Title: PC O-40:5

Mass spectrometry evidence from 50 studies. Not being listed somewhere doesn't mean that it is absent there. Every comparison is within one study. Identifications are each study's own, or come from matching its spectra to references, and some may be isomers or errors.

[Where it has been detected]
  blood serum (Homo sapiens) | 6 studies
  blood plasma (Homo sapiens) | 6 studies
  liver (Mus musculus) | 6 studies
  blood plasma (Mus musculus) | 5 studies
  heart (Mus musculus) | 4 studies
  brain (Mus musculus) | 2 studies
  blood serum (Mus musculus) | 2 studies
  blood serum (Rattus norvegicus) | 2 studies
  blood plasma (Rattus norvegicus) | 2 studies
  blood serum (Bos taurus) | 1 study
  blood plasma (Canis lupus familiaris) | 1 study
  skeletal muscle (Danio rerio) | 1 study
  HEK293 cells (Homo sapiens) | 1 study
  melanoma xenograft tumor (Homo sapiens with Mus musculus) | 1 study
  22Rv1 cells (Homo sapiens) | 1 study
  induced pluripotent stem cells (Homo sapiens) | 1 study
  pluripotent stem cells (Homo sapiens) | 1 study
  definitive endoderm (Homo sapiens) | 1 study
  anterior foregut endoderm (Homo sapiens) | 1 study
  lung progenitor cells (Homo sapiens) | 1 study
  brain organoids (Homo sapiens) | 1 study
  HepG2 cells (Homo sapiens) | 1 study
  prostate cell lines (Homo sapiens) | 1 study
  A375 cells (Homo sapiens) | 1 study
  feces (Homo sapiens) | 1 study
  MIA PaCa-2 cells (Homo sapiens) | 1 study
  peritoneal fluid (Homo sapiens) | 1 study
  HT-1080 cells (Homo sapiens) | 1 study
  adrenal gland (Mus musculus) | 1 study
  brown adipose tissue (Mus musculus) | 1 study
  kidney (Mus musculus) | 1 study
  skeletal muscle (Mus musculus) | 1 study
  small intestine (Mus musculus) | 1 study
  testis (Mus musculus) | 1 study
  entorhinal cortex (Mus musculus) | 1 study
  primary visual cortex (Mus musculus) | 1 study
  cortical neurons (Mus musculus) | 1 study
  C2C12 cells (Mus musculus) | 1 study
  spinal cord (Mus musculus) | 1 study
  lung (Mus musculus) | 1 study
  heart ventricle (Mus musculus) | 1 study
  mPDAC1 cells (Mus musculus) | 1 study
  pancreatic cancer cells (Mus musculus) | 1 study
  blood serum (Oncorhynchus mykiss) | 1 study
  liver (Rattus norvegicus) | 1 study

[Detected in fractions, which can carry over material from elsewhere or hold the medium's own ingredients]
  endometrial mesenchymal stem cells, culture medium (Homo sapiens) | 1 study
  blood plasma, HDL (Homo sapiens) | 1 study
  skeletal muscle, mitochondria (Homo sapiens) | 1 study
  skeletal muscle, mitochondria (Mus musculus) | 1 study
  kidney cortex, mitochondria (Rattus norvegicus) | 1 study

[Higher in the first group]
  LCT-MCT ketogenic diet vs control diet — plasma of mice bearing WM3311 human melanoma xenografts — 1.6x (n=10)
  alkylglycerol diet vs standard chow, in dilated cardiomyopathy — blood plasma of 26-week-old female mice — 4.4x (n=7)
  alkylglycerol diet vs standard chow, in non-transgenic mice — blood plasma of 26-week-old female mice — 4.3x (n=11)
  alkylglycerol diet vs standard chow, in dilated cardiomyopathy — blood plasma of 26-week-old male mice — 3.7x (n=8)
  high fat diet vs control diet, in wild-type mice — heart of 75-day-old mice — 1.8x (n=8)
  alkylglycerol diet vs standard chow, in dilated cardiomyopathy — ventricles of 26-week-old female mice — 15x (n=7)
  alkylglycerol diet vs standard chow, in non-transgenic mice — ventricles of 26-week-old female mice — 15x (n=11)
  alkylglycerol diet vs standard chow, in dilated cardiomyopathy — ventricles of 26-week-old male mice — 9.2x (n=8)
  alkylglycerol diet vs standard chow, in non-transgenic mice — ventricles of 26-week-old male mice — 8.4x (n=7)

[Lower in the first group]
  tetracosactide (25 weeks) vs before treatment — blood plasma of fasted adult Beagle dogs in the tetracosactide study — 2.2x (n=6)
  streptozotocin-induced diabetes (16 weeks) vs non-diabetic vehicle — blood plasma of adult male FVB/NJ mice — 1.6x (n=6)
  Sob-AM2 chow vs control chow in Cre-positive mice, 12 weeks after tamoxifen — brain of Plp1-iCKO-Myrf mice — 1.6x (n=8)
  macrophage Hif1a knockout vs wild type, maternal high-fat diet and control diet for offspring — liver of adult male C57BL/6 mice — 2.6x (n=5)
  alpha-eleostearic acid (50 uM, 24 h) vs vehicle, in RPMI — mouse pancreatic ductal adenocarcinoma mPDAC1 cells cultured in RPMI — 1.9x (n=3)